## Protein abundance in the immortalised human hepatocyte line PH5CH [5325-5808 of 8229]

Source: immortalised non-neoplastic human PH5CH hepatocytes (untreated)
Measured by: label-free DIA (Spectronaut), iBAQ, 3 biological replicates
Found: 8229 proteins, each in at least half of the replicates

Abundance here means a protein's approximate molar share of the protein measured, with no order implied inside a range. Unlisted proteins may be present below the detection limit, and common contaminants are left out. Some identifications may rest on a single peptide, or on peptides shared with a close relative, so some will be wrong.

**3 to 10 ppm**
ABCC4 (ATP-binding cassette sub-family C member 4); ACAP1 (Arf-GAP with coiled-coil, ANK repeat and PH domain-containing protein 1); ACD (Adrenocortical dysplasia protein homolog); ACSF3 (Malonate--CoA ligase ACSF3, mitochondrial); ADAM17 (Disintegrin and metalloproteinase domain-containing protein 17); AFAP1L2 (Actin filament-associated protein 1-like 2); AFM (Afamin); AGO1 (Protein argonaute-1); AGPAT4 (1-acyl-sn-glycerol-3-phosphate acyltransferase delta); ALDH3A1 (Aldehyde dehydrogenase, dimeric NADP-preferring); ALG11 (GDP-Man:Man(3)GlcNAc(2)-PP-Dol alpha-1,2-mannosyltransferase); AMACR (Alpha-methylacyl-CoA racemase); AMD1 (S-adenosylmethionine decarboxylase proenzyme); ANAPC2 (Anaphase-promoting complex subunit 2); ANKRD46 (Ankyrin repeat domain-containing protein 46); APBB1 (Amyloid beta precursor protein binding family B member 1); APH1A (Gamma-secretase subunit APH-1A); APTX (Aprataxin); ARAP1 (Arf-GAP with Rho-GAP domain, ANK repeat and PH domain-containing protein 1); ARB2A (Cotranscriptional regulator ARB2A); ARFGEF2 (Brefeldin A-inhibited guanine nucleotide-exchange protein 2); ARG1 (Arginase-1); ARHGEF10 (Rho guanine nucleotide exchange factor 10); ARID1B (AT-rich interactive domain-containing protein 1B); ARMC9 (LisH domain-containing protein ARMC9); ARSA (Arylsulfatase A); ATAT1 (Alpha-tubulin N-acetyltransferase 1); ATP11B (Phospholipid-transporting ATPase IF); B3GLCT (Beta-1,3-glucosyltransferase); B4GALT7 (Beta-1,4-galactosyltransferase 7).
BCL9L (B-cell CLL/lymphoma 9-like protein); BICD1 (Protein bicaudal D homolog 1); BMP2K (BMP-2-inducible protein kinase); BRD7 (Bromodomain-containing protein 7); BTN2A1 (Butyrophilin subfamily 2 member A1); C18orf21 (UPF0711 protein C18orf21); C1orf174 (UPF0688 protein C1orf174); C1orf43 (Protein C1orf43); C1QTNF3 (Complement C1q tumor necrosis factor-related protein 3); C9orf50 (Uncharacterized protein C9orf50); CALCOCO1 (Calcium-binding and coiled-coil domain-containing protein 1); CALCOCO2 (Calcium-binding and coiled-coil domain-containing protein 2); CAMK1 (Calcium/calmodulin-dependent protein kinase type 1); CAPN7 (Calpain-7); CCDC127 (Coiled-coil domain-containing protein 127); CCDC80 (Coiled-coil domain-containing protein 80); CCDC88A (Girdin); CCNDBP1 (Cyclin-D1-binding protein 1); CCNY (Cyclin-Y); CD82 (CD82 antigen); CDAN1 (Codanin-1); CDK13 (Cyclin-dependent kinase 13); CENPC (Centromere protein C); CENPQ (Centromere protein Q); CEP250 (Centrosome-associated protein CEP250); CEP44 (Centrosomal protein of 44 kDa); CEP85 (Centrosomal protein of 85 kDa); CFAP410 (Cilia- and flagella-associated protein 410); CHCHD4 (Mitochondrial intermembrane space import and assembly protein 40); CHEK2 (Serine/threonine-protein kinase Chk2).
CHTF8 (Chromosome transmission fidelity protein 8 homolog); CLGN (Calmegin); CLIC3 (Chloride intracellular channel protein 3); CLMN (Calmin); CRADD (Death domain-containing protein CRADD); CRYBG3 (Very large A-kinase anchor protein); CTNNAL1 (Alpha-catulin); CWF19L2 (CWF19-like protein 2); CYBRD1 (Plasma membrane ascorbate-dependent reductase CYBRD1); CYTH1 (Cytohesin-1); DCAF6 (DDB1- and CUL4-associated factor 6); DCP2 (m7GpppN-mRNA hydrolase); DENND4C (DENN domain-containing protein 4C); DGKA (Diacylglycerol kinase alpha); DLC1 (Rho GTPase-activating protein 7); DNAJC5 (DnaJ homolog subfamily C member 5); DOCK1 (Dedicator of cytokinesis protein 1); DONSON (Protein downstream neighbor of Son); DPH1 (2-(3-amino-3-carboxypropyl)histidine synthase subunit 1); DPY30 (Protein dpy-30 homolog); DYNC2I2 (Cytoplasmic dynein 2 intermediate chain 2); DZIP1 (Cilium assembly protein DZIP1); EDEM3 (ER degradation-enhancing alpha-mannosidase-like protein 3); EDRF1 (Erythroid differentiation-related factor 1); EEF1AKMT4 (EEF1A lysine methyltransferase 4); EFR3A (Protein EFR3 homolog A); EHMT1 (Histone-lysine N-methyltransferase EHMT1); ELF1 (ETS-related transcription factor Elf-1); EML2 (Echinoderm microtubule-associated protein-like 2); ENDOD1 (Endonuclease domain-containing 1 protein).
ENO3 (Beta-enolase); EPB41L3 (Band 4.1-like protein 3); EPHA5 (Ephrin type-A receptor 5); EPM2AIP1 (EPM2A-interacting protein 1); ERCC4 (DNA repair endonuclease XPF); ERMP1 (Endoplasmic reticulum metallopeptidase 1); EVA1B (Protein eva-1 homolog B); EXOG (Nuclease EXOG, mitochondrial); EYA3 (Protein phosphatase EYA3); EZH2 (Histone-lysine N-methyltransferase EZH2); FAM111B (Serine protease FAM111B); FAM151A (Protein FAM151A); FAM83G (Protein FAM83G); FARP1 (FERM, ARHGEF and pleckstrin domain-containing protein 1); FBXL6 (F-box/LRR-repeat protein 6); FBXO9 (F-box only protein 9); FLVCR1 (Choline/ethanolamine transporter FLVCR1); FMNL2 (Formin-like protein 2); GDF15 (Growth/differentiation factor 15); GK (Glycerol kinase); GLCCI1 (Glucocorticoid-induced transcript 1 protein); GLIPR1 (Glioma pathogenesis-related protein 1); GLMN (Glomulin); GPATCH1 (G patch domain-containing protein 1); GTF2H4 (General transcription factor IIH subunit 4); HAUS3 (HAUS augmin-like complex subunit 3); HCFC2 (Host cell factor 2); HDDC3 (Guanosine-3',5'-bis(diphosphate) 3'-pyrophosphohydrolase MESH1); HGFAC (Hepatocyte growth factor activator serine protease); HHIP (Hedgehog-interacting protein).
HID1 (Protein HID1); HLCS (Biotin--protein ligase); IFRD2 (Interferon-related developmental regulator 2); IL1RAP (Interleukin-1 receptor accessory protein); INTS12 (Integrator complex subunit 12); IREB2 (Iron-responsive element-binding protein 2); ITGB4 (Integrin beta-4); ITPR3 (Inositol 1,4,5-trisphosphate-gated calcium channel ITPR3); KIAA0930 (Uncharacterized protein KIAA0930); KIF1B (Kinesin-like protein KIF1B); KNTC1 (Kinetochore-associated protein 1); LDB1 (LIM domain-binding protein 1); LRRK1 (Leucine-rich repeat serine/threonine-protein kinase 1); LYRM2 (LYR motif-containing protein 2); LYSMD1 (LysM and putative peptidoglycan-binding domain-containing protein 1); MAN1A2 (Mannosyl-oligosaccharide 1,2-alpha-mannosidase IB); MAP4K3 (Mitogen-activated protein kinase kinase kinase kinase 3); MAPK8IP3 (C-Jun-amino-terminal kinase-interacting protein 3); MCEE (Methylmalonyl-CoA epimerase, mitochondrial); MDN1 (Midasin); MED12 (Mediator of RNA polymerase II transcription subunit 12); MED14 (Mediator of RNA polymerase II transcription subunit 14); MED27 (Mediator of RNA polymerase II transcription subunit 27); MELTF (Melanotransferrin); MGST1 (Microsomal glutathione S-transferase 1); MICB (MHC class I polypeptide-related sequence B); MID1IP1 (Mid1-interacting protein 1); MMACHC (Cyanocobalamin reductase / alkylcobalamin dealkylase); MPP1 (55 kDa erythrocyte membrane protein); MRC2 (C-type mannose receptor 2).
MRPL32 (Large ribosomal subunit protein bL32m); MSI1 (RNA-binding protein Musashi homolog 1); MTM1 (Myotubularin); MTSS2 (Protein MTSS 2); MUL1 (Mitochondrial ubiquitin ligase activator of NFKB 1); MX1 (Interferon-induced GTP-binding protein Mx1); MYO5A (Unconventional myosin-Va); NADK (NAD kinase); NAGLU (Alpha-N-acetylglucosaminidase); NAT1 (Arylamine N-acetyltransferase 1); NDOR1 (NADPH-dependent diflavin oxidoreductase 1); NFAT5 (Nuclear factor of activated T-cells 5); NFKBIA (NF-kappa-B inhibitor alpha); NGRN (Neugrin); NKAPD1 (Uncharacterized protein NKAPD1); NRBF2 (Nuclear receptor-binding factor 2); NRGN (Neurogranin); ODC1 (Ornithine decarboxylase); ORC3 (Origin recognition complex subunit 3); OSBPL10 (Oxysterol-binding protein-related protein 10); OSGEPL1 (tRNA N6-adenosine threonylcarbamoyltransferase, mitochondrial); OSGIN1 (Oxidative stress-induced growth inhibitor 1); OXR1 (Oxidation resistance protein 1); PAAT (ATPase PAAT); PAIP2 (Polyadenylate-binding protein-interacting protein 2); PANK2 (Pantothenate kinase 2, mitochondrial); PCBD2 (Pterin-4-alpha-carbinolamine dehydratase 2); PDGFRB (Platelet-derived growth factor receptor beta); PDSS2 (All trans-polyprenyl-diphosphate synthase PDSS2); PGGT1B (Geranylgeranyl transferase type-1 subunit beta).
PHF3 (PHD finger protein 3); PIAS4 (E3 SUMO-protein ligase PIAS4); PKMYT1 (Membrane-associated tyrosine- and threonine-specific cdc2-inhibitory kinase); PLEKHG3 (Pleckstrin homology domain-containing family G member 3); PLXNA1 (Plexin-A1); PMS1 (PMS1 protein homolog 1); PMS2 (Mismatch repair endonuclease PMS2); PNISR (Arginine/serine-rich protein PNISR); POLE (DNA polymerase epsilon catalytic subunit A); POLR2M (DNA-directed RNA polymerase II subunit GRINL1A); PPP1R12C (Protein phosphatase 1 regulatory subunit 12C); PPP1R3D (Protein phosphatase 1 regulatory subunit 3D); PPP2R5A (Serine/threonine-protein phosphatase 2A 56 kDa regulatory subunit alpha isoform); PPP2R5B (Serine/threonine-protein phosphatase 2A 56 kDa regulatory subunit beta isoform); PRNP (Major prion protein); PRSS23 (Serine protease 23); PSEN1 (Presenilin-1); PSRC1 (Proline/serine-rich coiled-coil protein 1); PTEN (Phosphatidylinositol 3,4,5-trisphosphate 3-phosphatase and dual-specificity protein phosphatase PTEN); PWWP2A (PWWP domain-containing protein 2A); RAB4B (Ras-related protein Rab-4B); RAB6B (Ras-related protein Rab-6B); RARS2 (Probable arginine--tRNA ligase, mitochondrial); RBMXL1 (RNA binding motif protein, X-linked-like-1); RDH10 (Retinol dehydrogenase 10); RECQL4 (ATP-dependent DNA helicase Q4); REL (Proto-oncogene c-Rel); RELB (Transcription factor RelB); RFXAP (Regulatory factor X-associated protein); RHBDD2 (Rhomboid domain-containing protein 2).
RIC8B (Chaperone Ric-8B); RNF220 (E3 ubiquitin-protein ligase RNF220); RPS6KB2 (Ribosomal protein S6 kinase beta-2); RUSF1 (RUS family member 1); RXRB (Retinoic acid receptor RXR-beta); SAMD4B (Protein Smaug homolog 2); SCARF2 (Scavenger receptor class F member 2); SDHD (Succinate dehydrogenase [ubiquinone] cytochrome b small subunit, mitochondrial); SDSL (Serine dehydratase-like); SERPING1 (Plasma protease C1 inhibitor); SETD1A (Histone-lysine N-methyltransferase SETD1A); SFT2D2 (Vesicle transport protein SFT2B); SHFL (Shiftless antiviral inhibitor of ribosomal frameshifting protein); SIKE1 (Suppressor of IKBKE 1); SLC12A9 (Solute carrier family 12 member 9); SLC19A1 (Reduced folate transporter); SLC25A19 (Mitochondrial thiamine pyrophosphate carrier); SLC25A20 (Mitochondrial carnitine/acylcarnitine carrier protein); SLC25A33 (Solute carrier family 25 member 33); SLC30A9 (Proton-coupled zinc antiporter SLC30A9, mitochondrial); SLMAP (Sarcolemmal membrane-associated protein); SMARCAL1 (SWI/SNF-related matrix-associated actin-dependent regulator of chromatin subfamily A-like protein 1); SMIM13 (Small integral membrane protein 13); SNX18 (Sorting nexin-18); SPATA20 (Spermatogenesis-associated protein 20); SRGN (Serglycin); ST3GAL4 (CMP-N-acetylneuraminate-beta-galactosamide-alpha-2,3-sialyltransferase 4); STAT2 (Signal transducer and activator of transcription 2); STAT5A (Signal transducer and activator of transcription 5A); STBD1 (Starch-binding domain-containing protein 1).
STK39 (STE20/SPS1-related proline-alanine-rich protein kinase); STX18 (Syntaxin-18); SUMF1 (Formylglycine-generating enzyme); SUPT7L (STAGA complex 65 subunit gamma); SUV39H1 (Histone-lysine N-methyltransferase SUV39H1); SYNJ2 (Synaptojanin-2); TADA1 (Transcriptional adapter 1); TADA2B (Transcriptional adapter 2-beta); TAF10 (Transcription initiation factor TFIID subunit 10); TAF12 (Transcription initiation factor TFIID subunit 12); TAF2 (Transcription initiation factor TFIID subunit 2); TAF5 (Transcription initiation factor TFIID subunit 5); TAF6L (TAF6-like RNA polymerase II p300/CBP-associated factor-associated factor 65 kDa subunit 6L); TAOK3 (Serine/threonine-protein kinase TAO3); TAX1BP1 (Tax1-binding protein 1); TBC1D20 (TBC1 domain family member 20); TBC1D22B (TBC1 domain family member 22B); TBC1D4 (TBC1 domain family member 4); TDP1 (Tyrosyl-DNA phosphodiesterase 1); TDRD3 (Tudor domain-containing protein 3); TEDC1 (Tubulin epsilon and delta complex protein 1); TENT4B (Terminal nucleotidyltransferase 4B); TFAP4 (Transcription factor AP-4); TFDP1 (Transcription factor Dp-1); TLE3 (Transducin-like enhancer protein 3); TM7SF2 (Delta(14)-sterol reductase TM7SF2); TMEM260 (Protein O-mannosyl-transferase TMEM260); TMEM41A (Transmembrane protein 41A); TMEM87A (Transmembrane protein 87A); TMLHE (Trimethyllysine dioxygenase, mitochondrial).
TMTC3 (Protein O-mannosyl-transferase TMTC3); TNFRSF10B (Tumor necrosis factor receptor superfamily member 10B); TOPBP1 (DNA topoisomerase 2-binding protein 1); TPD52L1 (Tumor protein D53); TRAFD1 (TRAF-type zinc finger domain-containing protein 1); TRAPPC13 (Trafficking protein particle complex subunit 13); TRIM65 (E3 ubiquitin-protein ligase TRIM65); TRMT10A (tRNA methyltransferase 10 homolog A); TRMU (Mitochondrial tRNA-specific 2-thiouridylase 1); TTPAL (Alpha-tocopherol transfer protein-like); TUT1 (Speckle targeted PIP5K1A-regulated poly(A) polymerase); TXNRD2 (Thioredoxin reductase 2, mitochondrial); TYK2 (Non-receptor tyrosine-protein kinase TYK2); UGGT2 (UDP-glucose:glycoprotein glucosyltransferase 2); UMAD1 (UBAP1-MVB12-associated (UMA)-domain containing protein 1); URB1 (Nucleolar pre-ribosomal-associated protein 1); USF1 (Upstream stimulatory factor 1); VIRMA (Protein virilizer homolog); VPS41 (Vacuolar protein sorting-associated protein 41 homolog); VPS50 (Syndetin); WDR45B (WD repeat domain phosphoinositide-interacting protein 3); XPC (DNA repair protein complementing XP-C cells); XPO4 (Exportin-4); YAE1 (Protein YAE1 homolog); YOD1 (Ubiquitin thioesterase OTU1); ZBTB10 (Zinc finger and BTB domain-containing protein 10); ZBTB8OS (Protein archease); ZCRB1 (Zinc finger CCHC-type and RNA-binding motif-containing protein 1); ZFAND2B (AN1-type zinc finger protein 2B); ZFHX3 (Zinc finger homeobox protein 3).
ZMYM4 (Zinc finger MYM-type protein 4); ZNF384 (Zinc finger protein 384); ZNF511 (Zinc finger protein 511).

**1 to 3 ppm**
ABCB8 (Mitochondrial potassium channel ATP-binding subunit); ABCD1 (ATP-binding cassette sub-family D member 1); AGPAT5 (1-acyl-sn-glycerol-3-phosphate acyltransferase epsilon); AKAP11 (A-kinase anchor protein 11); ALDH5A1 (Succinate-semialdehyde dehydrogenase, mitochondrial); ALKBH7 (Alpha-ketoglutarate-dependent dioxygenase alkB homolog 7, mitochondrial); ANAPC4 (Anaphase-promoting complex subunit 4); ANKRD28 (Serine/threonine-protein phosphatase 6 regulatory ankyrin repeat subunit A); ANKRD39 (Ankyrin repeat domain-containing protein 39); AP5Z1 (AP-5 complex subunit zeta-1); APLP2 (Amyloid beta precursor like protein 2); ARHGEF40 (Rho guanine nucleotide exchange factor 40).
ARRDC1 (Arrestin domain-containing protein 1); ATG12 (Ubiquitin-like protein ATG12); ATG13 (Autophagy-related protein 13); ATP6V0A2 (V-type proton ATPase 116 kDa subunit a 2); B4GALT4 (Beta-1,4-galactosyltransferase 4); BBX (HMG box transcription factor BBX); BMI1 (Polycomb complex protein BMI-1); C19orf47 (Uncharacterized protein C19orf47); CACTIN (Splicing factor Cactin); CAMSAP1 (Calmodulin-regulated spectrin-associated protein 1); CASP1 (Caspase-1); CCM2 (Cerebral cavernous malformations 2 protein).
CD109 (CD109 antigen); CD99 (CD99 antigen); CDC25B (M-phase inducer phosphatase 2); CDT1 (DNA replication factor Cdt1); CENPK (Centromere protein K); CENPN (Centromere protein N); CENPT (Centromere protein T); CEP170B (Centrosomal protein of 170 kDa protein B); CHCHD5 (Coiled-coil-helix-coiled-coil-helix domain-containing protein 5); CHURC1 (Protein Churchill); CIAO3 (Cytosolic iron-sulfur assembly component 3); CIR1 (Corepressor interacting with RBPJ 1).
CLU (Clusterin); CNOT6L (CCR4-NOT transcription complex subunit 6-like); CNOT8 (CCR4-NOT transcription complex subunit 8); COQ8B (Atypical kinase COQ8B, mitochondrial); CPEB4 (Cytoplasmic polyadenylation element-binding protein 4); CRB2 (Protein crumbs homolog 2); CTDNEP1 (CTD nuclear envelope phosphatase 1); CTNNBIP1 (Beta-catenin-interacting protein 1); CTU1 (Cytoplasmic tRNA 2-thiolation protein 1); DCAF1 (DDB1- and CUL4-associated factor 1); DCAKD (Dephospho-CoA kinase domain-containing protein); DDHD2 (Triacylglycerol hydrolase DDHD2).
DGCR8 (Microprocessor complex subunit DGCR8); DGLUCY (D-glutamate cyclase, mitochondrial); DTWD1 (tRNA-uridine aminocarboxypropyltransferase 1); DYRK1A (Dual specificity tyrosine-phosphorylation-regulated kinase 1A); ENPP4 (Bis(5'-adenosyl)-triphosphatase ENPP4); EOGT (EGF domain-specific O-linked N-acetylglucosamine transferase); ESRP2 (Epithelial splicing regulatory protein 2); EXT2 (Exostosin-2); FADS3 (Fatty acid desaturase 3); FAM50B (Protein FAM50B); FARS2 (Phenylalanine--tRNA ligase, mitochondrial); FBXO3 (F-box only protein 3).
FCHSD1 (F-BAR and double SH3 domains protein 1); FER (Tyrosine-protein kinase Fer); FITM2 (Acyl-coenzyme A diphosphatase FITM2); FLYWCH1 (FLYWCH-type zinc finger-containing protein 1); FNDC3A (Fibronectin type-III domain-containing protein 3A); GAN (Gigaxonin); GTF2H1 (General transcription factor IIH subunit 1); GTPBP6 (Putative GTP-binding protein 6); HELZ2 (3'-5' exoribonuclease HELZ2); HNRNPCL1 (Heterogeneous nuclear ribonucleoprotein C-like 1); IGF2 (Insulin-like growth factor 2); IGFBP3 (Insulin-like growth factor-binding protein 3).
IMPA2 (Inositol monophosphatase 2); ING5 (Inhibitor of growth protein 5); INTS4 (Integrator complex subunit 4); ISG20 (Interferon-stimulated gene 20 kDa protein); ITGA1 (Integrin alpha-1); ITGA11 (Integrin alpha-11); ITGAE (Integrin alpha-E); JADE1 (Protein Jade-1); KAT8 (Histone acetyltransferase KAT8); KATNAL1 (Katanin p60 ATPase-containing subunit A-like 1); KIF18B (Kinesin-like protein KIF18B); LCMT2 (tRNA wybutosine-synthesizing protein 4).
LIG4 (DNA ligase 4); LPGAT1 (Acyl-CoA:lysophosphatidylglycerol acyltransferase 1); MAPK10 (Mitogen-activated protein kinase 10); MAPK7 (Mitogen-activated protein kinase 7); MAZ (Myc-associated zinc finger protein); MCM10 (Protein MCM10 homolog); MECR (Enoyl-[acyl-carrier-protein] reductase, mitochondrial); MED21 (Mediator of RNA polymerase II transcription subunit 21); METTL2B (tRNA N(3)-cytidine methyltransferase METTL2B); MIA2 (Melanoma inhibitory activity protein 2); MIS18A (Protein Mis18-alpha); MON1B (Vacuolar fusion protein MON1 homolog B).
MPDZ (Multiple PDZ domain protein); MPLKIP (M-phase-specific PLK1-interacting protein); MT-CO3 (Cytochrome c oxidase subunit 3); NABP1 (SOSS complex subunit B2); NAV1 (Neuron navigator 1); NCAPH2 (Condensin-2 complex subunit H2); NCOA2 (Nuclear receptor coactivator 2); NDUFAF5 (Arginine-hydroxylase NDUFAF5, mitochondrial); NTAN1 (Protein N-terminal asparagine amidohydrolase); NUDT12 (NAD-capped RNA hydrolase NUDT12); NUDT14 (Uridine diphosphate glucose pyrophosphatase NUDT14); OIP5 (Protein Mis18-beta).
PAGR1 (PAXIP1-associated glutamate-rich protein 1); PCF11 (Pre-mRNA cleavage complex 2 protein Pcf11); PEX7 (Peroxisomal targeting signal 2 receptor); PHF1 (PHD finger protein 1); PHF2 (Lysine-specific demethylase PHF2); PIK3R1 (Phosphatidylinositol 3-kinase regulatory subunit alpha); PLSCR1 (Phospholipid scramblase 1); PLXND1 (Plexin-D1); PNPLA4 (Patatin-like phospholipase domain-containing protein 4); POGK (Pogo transposable element with KRAB domain); POLG (DNA polymerase subunit gamma-1); POLR1H (DNA-directed RNA polymerase I subunit RPA12).
POTEKP (Putative beta-actin-like protein 3); PPFIBP2 (Liprin-beta-2); PRKACB (cAMP-dependent protein kinase catalytic subunit beta); PRKD2 (Serine/threonine-protein kinase D2); PTOV1 (Prostate tumor-overexpressed gene 1 protein); PTPN6 (Tyrosine-protein phosphatase non-receptor type 6); RAD54B (DNA repair and recombination protein RAD54B); RBM45 (RNA-binding protein 45); RCE1 (CAAX prenyl protease 2); RERE (Arginine-glutamic acid dipeptide repeats protein); RICTOR (Rapamycin-insensitive companion of mTOR); RMC1 (Regulator of MON1-CCZ1 complex).
RNF31 (E3 ubiquitin-protein ligase RNF31); RPS4Y1 (Small ribosomal subunit protein eS4, Y isoform 1); RRAD (GTP-binding protein RAD); RRN3 (RNA polymerase I-specific transcription initiation factor RRN3); RSBN1 (Lysine-specific demethylase 9); RYBP (RING1 and YY1-binding protein); SEC22A (Vesicle-trafficking protein SEC22a); SEPHS2 (Selenide, water dikinase 2); SERINC1 (Serine incorporator 1); SIRT2 (NAD-dependent protein deacetylase sirtuin-2); SLC12A7 (Solute carrier family 12 member 7); SLC35F6 (Solute carrier family 35 member F6).
SLC44A1 (Choline transporter-like protein 1); SMG1 (Serine/threonine-protein kinase SMG1); SMURF1 (E3 ubiquitin-protein ligase SMURF1); SNCG (Gamma-synuclein); SRCAP (Helicase SRCAP); SSBP2 (Single-stranded DNA-binding protein 2); STK32C (Serine/threonine-protein kinase 32C); SYNC (Syncoilin); SYP (Synaptophysin); TAF5L (TAF5-like RNA polymerase II p300/CBP-associated factor-associated factor 65 kDa subunit 5L); TANK (TRAF family member-associated NF-kappa-B activator); TCF20 (Transcription factor 20).
TIMP1 (Metalloproteinase inhibitor 1); TLK1 (Serine/threonine-protein kinase tousled-like 1); TPGS1 (Tubulin polyglutamylase complex subunit 1); TRIM3 (Tripartite motif-containing protein 3); TRIM44 (Tripartite motif-containing protein 44); TRIOBP (TRIO and F-actin-binding protein); TTC13 (Tetratricopeptide repeat protein 13); TXNDC15 (Thioredoxin domain-containing protein 15); UBAC1 (Ubiquitin-associated domain-containing protein 1); UBP1 (Upstream-binding protein 1); UBR2 (E3 ubiquitin-protein ligase UBR2); UCK1 (Uridine-cytidine kinase 1).
UGCG (Ceramide glucosyltransferase); UHRF2 (E3 ubiquitin-protein ligase UHRF2); UTP23 (rRNA-processing protein UTP23 homolog); VASN (Vasorin); VPS39 (Vam6/Vps39-like protein); WDR45 (WD repeat domain phosphoinositide-interacting protein 4); ZDHHC20 (Palmitoyltransferase ZDHHC20); ZEB2 (Zinc finger E-box-binding homeobox 2); ZFP36L2 (mRNA decay activator protein ZFP36L2); ZNF143 (Zinc finger protein 143); ZNF740 (Zinc finger protein 740); ZNF768 (Zinc finger protein 768).
ZYG11B (Protein zyg-11 homolog B).